# LOC_Os03g01910, Nascent polypeptide-associated complex subunit beta in Oryza sativa

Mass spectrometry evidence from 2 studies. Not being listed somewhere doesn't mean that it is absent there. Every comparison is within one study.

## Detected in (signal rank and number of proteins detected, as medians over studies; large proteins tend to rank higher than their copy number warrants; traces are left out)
  shoot [no. 870 of 4300 (1 study)]
  shoot (Oryza sativa with Rhizoctonia solani) [no. 870 of 4300 (1 study)]
  anther [no. 1400 of 2000 (1 study)]

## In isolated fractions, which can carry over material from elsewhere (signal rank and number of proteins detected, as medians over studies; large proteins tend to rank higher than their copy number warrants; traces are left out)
  shoot, extracellular vesicles [no. 850 of 3900 (1 study)]
  shoot, extracellular vesicles (Oryza sativa with Rhizoctonia solani) [no. 820 of 3300 (1 study)]